## 5'-3' exonuclease (SAUSA300_1332) in Staphylococcus aureus

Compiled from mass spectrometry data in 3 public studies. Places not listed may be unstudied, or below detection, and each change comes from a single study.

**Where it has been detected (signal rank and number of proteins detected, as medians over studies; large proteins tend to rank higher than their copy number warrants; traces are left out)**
cultured cells — no. 900 of 1900 (3 studies, 700 to 950)

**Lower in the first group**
6 µM L15 (5 h) vs DMSO — Staphylococcus aureus USA300 Lac (JE2) cells — 1.8x (n=4)
16 h vs 3 h of growth — cells of Staphylococcus aureus USA300 LAC grown in TSB — 5.2x (n=4)